**Oxylipins in uterine arteries of normoxic pregnant ewes**

Uterine arteries were dissected from pregnant ewes kept near sea level, the controls for a high-altitude model of gestational hypoxia. In pregnancy the uterine circulation widens greatly to supply the placenta, a process helped by vasodilators such as prostacyclin. Oxylipins were quantified with a targeted LC-MS/MS panel.

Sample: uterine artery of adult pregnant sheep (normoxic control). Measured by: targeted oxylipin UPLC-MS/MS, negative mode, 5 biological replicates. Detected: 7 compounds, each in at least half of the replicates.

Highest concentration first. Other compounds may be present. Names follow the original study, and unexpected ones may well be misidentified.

6-keto-PGF1a; PGE2-G: detected in 4 of 5; LTB4: detected in 4 of 5; PGF2a-G: detected in 4 of 5; LTB5; PGD2-EA: detected in 4 of 5; PGE2-EA: detected in 4 of 5.

6-keto-PGF1a, the stable metabolite of prostacyclin, dominates, in keeping with the strong prostacyclin production of the pregnant uterine artery. Other oxylipins quantified include LTB4 and small amounts of prostaglandin glycerol esters and ethanolamides.